## Akkermansia muciniphila Amuc_0290, Glycoside hydrolase family 2 sugar binding

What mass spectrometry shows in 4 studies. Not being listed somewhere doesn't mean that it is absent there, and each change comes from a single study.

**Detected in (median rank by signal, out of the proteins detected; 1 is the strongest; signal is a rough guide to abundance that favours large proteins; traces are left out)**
- cultured cells; #120 of 1100 (2 studies, 48 to 200)
- feces (Mus musculus with Bacteroides caecimuris with Akkermansia muciniphila); #1100 of 3900 (1 study)

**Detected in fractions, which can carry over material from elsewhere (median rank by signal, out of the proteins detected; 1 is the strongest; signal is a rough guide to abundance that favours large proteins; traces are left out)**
- cultured cells, extracellular vesicles; #280 of 1200 (1 study)
- cultured cells, EV-free supernatant; #280 of 1000 (1 study)

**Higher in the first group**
- added Akkermansia muciniphila vs Bacteroides caecimuris alone, in control mice, in feces of gnotobiotic mice colonized with Bacteroides caecimuris: quantified only in wild type, +Akkermansia (n=6)